## CHEK2 (Serine/threonine-protein kinase Chk2) in Homo sapiens (entries 1 to 167 of 335)

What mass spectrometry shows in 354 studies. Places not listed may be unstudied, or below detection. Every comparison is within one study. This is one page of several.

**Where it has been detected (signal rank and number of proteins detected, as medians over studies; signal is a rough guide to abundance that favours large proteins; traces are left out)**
• SEM cells | no. 1100 of 8100 (1 study)
• cultured breast cell line | no. 1200 of 6900 (1 study)
• MEG-01 cells | no. 1500 of 7400 (1 study)
• SK-MEL-28 cells | no. 1800 of 11000 (1 study)
• A673 cells | no. 1400 of 6300 (1 study)
• QBI-293 cells | no. 1600 of 7000 (1 study)
• trophectoderm-like cells | no. 1900 of 8600 (1 study)
• K029A cells | no. 1800 of 6600 (1 study)
• SUM159PT cells | no. 2000 of 6800 (2 studies)
• GSC456 glioblastoma stem cells | no. 2000 of 7000 (1 study)
• ovarian clear cell carcinoma cells | no. 2000 of 6100 (1 study)
• prostate cancer organoids | no. 2300 of 7100 (1 study)
• NALM-6 cells | no. 2500 of 8100 (1 study)
• Flp-In 293 cells | no. 2500 of 7700 (1 study)
• U1 cells (Homo sapiens with Human immunodeficiency virus 1) | no. 2300 of 6400 (1 study)
• embryonic stem cells | no. 2500 of 7200 (5 studies, 1400 to 3300)
• AML cells | no. 2400 of 6200 (2 studies, 1700 to 3000)
• HEK293A cells | no. 2000 of 4400 (1 study)
• U-937 cells | no. 2400 of 6100 (4 studies, 2100 to 3700)
• induced pluripotent stem cells | no. 2700 of 7700 (14 studies, middle half 2300 to 3200)
• MOLT-4 cells | no. 2400 of 5600 (2 studies, 2100 to 2600)
• hESC-derived organoids | no. 2700 of 7200 (1 study)
• colorectal cancer organoids | no. 2500 of 6200 (1 study)
• iPSC-derived cardiomyocytes | no. 3000 of 8600 (2 studies, 2400 to 3700)
• H9 embryonic stem cells | no. 2200 of 4600 (1 study)
• 451Lu cells | no. 2100 of 4000 (1 study)
• prostate cancer cells | no. 3300 of 9600 (1 study)
• OCI-Ly1 cells | no. 3000 of 7900 (1 study)
• HAP1 cells | no. 2800 of 7100 (10 studies, middle half 2600 to 3800)
• HEK293 Flp-In cells | no. 3100 of 8400 (1 study)
• OPM-2 cells | no. 3100 of 8100 (1 study)
• MIA PaCa-2 cells | no. 2800 of 6500 (6 studies, 2300 to 4600)
• melanoma cells | no. 3000 of 7400 (1 study)
• NCI-H2030 cells | no. 2600 of 5600 (2 studies, 2000 to 3200)
• HL-60 cells | no. 2700 of 5800 (2 studies, 1600 to 3700)
• Kasumi-1 cells | no. 2400 of 4500 (3 studies, 1600 to 3300)
• neural stem cells | no. 3200 of 8400 (2 studies, 2700 to 3800)
• CD34+ hematopoietic stem/progenitor cells | no. 3000 of 7000 (1 study)
• Ramos cells | no. 2700 of 5700 (2 studies, 2500 to 2800)
• NCI-H660 cells | no. 3400 of 9500 (1 study)
• NCI-H929 cells | no. 3300 of 8500 (1 study)
• HEK293T cells | no. 2900 of 6300 (27 studies, middle half 2400 to 3500)
• mammary epithelial and breast cancer cell lines | no. 2400 of 4300 (1 study)
• stem cell-derived cerebral organoids | no. 2700 of 5600 (1 study)
• T-ALL cells | no. 3200 of 7500 (1 study)
• PEER cells | no. 2100 of 3400 (1 study)
• MV4-11 cells | no. 3100 of 7000 (4 studies, 3000 to 4200)
• LS180 cells | no. 3800 of 11000 (1 study)
• LP-1 cells | no. 3300 of 8100 (1 study)
• Ishikawa cells | no. 3100 of 6800 (1 study)
• Huh7 cells (Homo sapiens with SARS coronavirus) | no. 3000 of 6500 (1 study)
• pluripotent stem cells | no. 2800 of 5600 (1 study)
• NT2-D1 cells | no. 2600 of 4800 (1 study)
• RS4;11 cells | no. 2900 of 5800 (1 study)
• THP-1 cells | no. 3000 of 6200 (6 studies, 2000 to 3800)
• HFFF-TERT fibroblasts (Homo sapiens with Human betaherpesvirus 5) | no. 3000 of 6200 (1 study)
• ME-1 cells | no. 2900 of 5800 (1 study)
• DAOY cells | no. 3200 of 7000 (1 study)
• Huh7 cells (Homo sapiens with MERS coronavirus) | no. 3200 of 6900 (1 study)
• JJN-3 cells | no. 3500 of 8400 (1 study)
• SCaBER cells | no. 2800 of 5400 (1 study)
• ChiPS4 cells | no. 2400 of 3900 (1 study)
• 293T cells (Homo sapiens with Severe acute respiratory syndrome coronavirus 2) | no. 3400 of 7600 (1 study)
• MM.1S cells | no. 3200 of 6800 (5 studies, 2200 to 3800)
• 293T cells | no. 3400 of 7600 (1 study)
• Huh7 cells | no. 3500 of 7900 (6 studies, 2700 to 4200)
• Merkel cell carcinoma xenograft tumor (Homo sapiens with Mus musculus) | no. 4000 of 11000 (1 study)
• H460 cells | no. 3200 of 6500 (1 study)
• SET-2 cells | no. 3000 of 5900 (1 study)
• COR-L24 cells | no. 3600 of 8500 (1 study)
• K562 cells | no. 3400 of 7300 (13 studies, middle half 3100 to 4400)
• RKO cells | no. 3300 of 7000 (5 studies, 2400 to 4700)
• colon cancer cells | no. 3100 of 6100 (1 study)
• HEK293 cells | no. 3300 of 7000 (31 studies, middle half 2400 to 3800)
• UT-7 cells | no. 3100 of 5900 (1 study)
• Jurkat cells | no. 3400 of 7100 (10 studies, middle half 2900 to 3600)
• Huh7 cells (Homo sapiens with Severe acute respiratory syndrome coronavirus 2) | no. 3500 of 7600 (1 study)
• HMy2.C1R cells | no. 3500 of 7700 (1 study)
• MDA-MB-468 cells | no. 3800 of 8800 (2 studies, 3400 to 4200)
• Hs 578T cells | no. 3000 of 5500 (1 study)
• iPSC-derived neurons | no. 3200 of 6300 (2 studies, 2200 to 4200)
• LOUCY cells | no. 2500 of 3600 (1 study)
• BT-20 cells | no. 3700 of 8100 (1 study)
• neural progenitor cells | no. 3500 of 7300 (3 studies, 3400 to 3600)
• KG-1 cells | no. 3200 of 6000 (1 study)
• LNCaP cells | no. 3300 of 6400 (4 studies, 2700 to 3900)
• KBM-7 cells | no. 3600 of 7500 (1 study)
• HepAD38 cells | no. 2800 of 4400 (1 study)
• A2780 cells | no. 3600 of 7600 (2 studies, 3100 to 4200)
• iPSC-derived cardiomyocyte differentiation culture | no. 2800 of 4400 (1 study)
• mobilized peripheral blood CD34+ cells | no. 3800 of 8300 (1 study)
• embryoid bodies | no. 3600 of 7200 (1 study)
• telencephalic organoids | no. 3300 of 5900 (1 study)
• dermal microvascular endothelial cells | no. 3500 of 6700 (2 studies, 3200 to 3700)
• MEL202 R625G-DEG cells | no. 3800 of 7900 (1 study)
• GP2d cells | no. 3300 of 6200 (1 study)
• RC-K8 cells | no. 3800 of 7800 (1 study)
• cerebral organoids | no. 3200 of 5800 (2 studies)
• 1321N1 cells | no. 4500 of 11000 (1 study)
• SK-N-BE(2) cells | no. 3800 of 7600 (1 study)
• 22Rv1 cells | no. 3600 of 6700 (3 studies, 2200 to 3800)
• cancer cell lines | no. 3600 of 6900 (2 studies, 2900 to 4300)
• iPS cells | no. 2900 of 4300 (3 studies, 2300 to 5500)
• iPSC-derived neuronal cells | no. 3800 of 7600 (1 study)
• HCT116 cells | no. 3700 of 7300 (12 studies, middle half 3500 to 4100)
• MCF-7 cells | no. 3700 of 7200 (13 studies, middle half 3100 to 4200)
• MCF7 and T47D cells | no. 3800 of 7400 (1 study)
• Caco-2 cells | no. 3700 of 7100 (2 studies, 2800 to 4600)
• D283 Med cells | no. 4300 of 9600 (1 study)
• mesenchymal stem cells | no. 3500 of 6300 (1 study)
• RPMI-8226 cells | no. 3500 of 6200 (2 studies, 3100 to 3900)
• HMC3 cells | no. 4000 of 8200 (1 study)
• OE33 cells | no. 3300 of 5500 (1 study)
• NCI-H1568 cells | no. 3800 of 7200 (1 study)
• bone marrow plasma cells | no. 3500 of 5900 (1 study)
• HepG2 cells | no. 4000 of 7700 (13 studies, middle half 3500 to 4200)
• HPAC cells | no. 3500 of 6100 (1 study)
• PANC-1 cells | no. 3800 of 7200 (4 studies, 3300 to 4000)
• cultured cancer cells | no. 4100 of 8300 (1 study)
• patient-derived tumoroids | no. 3700 of 6600 (1 study)
• lymphoma cell lines | no. 4400 of 9100 (1 study)
• iPSC-derived macrophages | no. 4400 of 9100 (1 study)
• VL-17A cells | no. 3600 of 6100 (1 study)
• Hep3B2.1-7 cells | no. 3700 of 6600 (1 study)
• NCI-H1975 cells | no. 4100 of 7900 (1 study)
• H441 cells | no. 4100 of 7700 (2 studies, 3700 to 4400)
• MFM223 and MDA-MB-231 cells | no. 3900 of 6900 (1 study)
• HEL92.1.7 cells | no. 3600 of 5800 (1 study)
• KYSE-270 cells | no. 4200 of 8300 (1 study)
• KM12L4a cells | no. 3500 of 5600 (1 study)
• SNU-423 cells | no. 3800 of 6600 (1 study)
• U2OS cells | no. 4200 of 8000 (2 studies, 2700 to 5700)
• HT-29 cells | no. 4300 of 8300 (4 studies, 2900 to 5400)
• NB4 cells | no. 3700 of 6000 (1 study)
• HaCaT cells (Homo sapiens with Human alphaherpesvirus 1) | no. 3700 of 5800 (1 study)
• SH-SY5Y cells | no. 4700 of 9400 (3 studies, 3800 to 6200)
• KG-1a cells | no. 3700 of 6000 (1 study)
• SW1463 cells | no. 4500 of 8600 (1 study)
• BT-549 cells | no. 3700 of 5900 (2 studies, 3300 to 4200)
• KM12C cells | no. 4000 of 6800 (1 study)
• T47D cells | no. 3900 of 6400 (2 studies, 3600 to 4200)
• SW1990 cells | no. 4100 of 7000 (1 study)
• EOL-1 cells | no. 3800 of 5900 (1 study)
• HFFF-TERT fibroblasts (Homo sapiens with human cytomegalovirus) | no. 3800 of 5800 (1 study)
• iPSC-derived neural cells | no. 4500 of 8300 (1 study)
• PL-21 cells | no. 3800 of 5700 (1 study)
• HUVEC | no. 3900 of 6000 (1 study)
• PLB-985 cells | no. 3800 of 5900 (1 study)
• A549 cells | no. 4400 of 7900 (9 studies, middle half 4000 to 4800)
• EGI-1 cells | no. 3800 of 5800 (1 study)
• peripheral blood leukemia cells | no. 3800 of 5800 (1 study)
• CD8+ CAR-T cells | no. 4000 of 6400 (1 study)
• OCI-AML5 cells | no. 3900 of 5900 (1 study)
• iPSC-derived midbrain progenitor cells | no. 4100 of 6700 (1 study)
• KM12SM cells | no. 4200 of 6700 (1 study)
• A549-ACE2 cells (Homo sapiens with Severe acute respiratory syndrome coronavirus 2) | no. 4000 of 6300 (1 study)
• foreskin fibroblasts | no. 4800 of 9000 (1 study)
• AsPC-1 cells | no. 4200 of 6700 (1 study)
• BT-474 cells | no. 4600 of 8000 (2 studies, 3400 to 5900)
• THP-1 macrophages | no. 4400 of 7100 (1 study)
• placenta barrier model | no. 4400 of 7000 (1 study)
• Flp-In T-REx 293 cells | no. 4800 of 8300 (1 study)
• Ewing sarcoma xenograft tumors (Homo sapiens with Mus musculus) | no. 3900 of 5600 (1 study)
• double-positive cells | no. 4000 of 5800 (1 study)
• THP-1 macrophages (Homo sapiens with Vaccinia virus) | no. 4400 of 7200 (1 study)
• HUVEC-CS cells | no. 4000 of 5900 (1 study)
• leukemic stem/progenitor cells | no. 4700 of 7800 (1 study)